Arabidopsis thaliana CYP705A22 Cytochrome P450 705A22

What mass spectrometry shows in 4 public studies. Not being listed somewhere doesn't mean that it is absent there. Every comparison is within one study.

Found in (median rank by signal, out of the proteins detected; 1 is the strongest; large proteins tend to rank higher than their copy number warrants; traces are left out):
* root [rank 4200 of 7600 (3 studies, 3400 to 4500)]

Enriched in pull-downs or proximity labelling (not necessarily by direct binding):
* CASP1-TurboID vs cytosolic TurboID [streptavidin pull-downs from roots of Arabidopsis thaliana seedlings fed biotin]: quantified only in CASP1-TurboID (n=3)
* CASP1-TurboID vs plasma membrane TurboID (SYP122) [streptavidin pull-downs from roots of Arabidopsis thaliana seedlings fed biotin]: quantified only in CASP1-TurboID (n=3)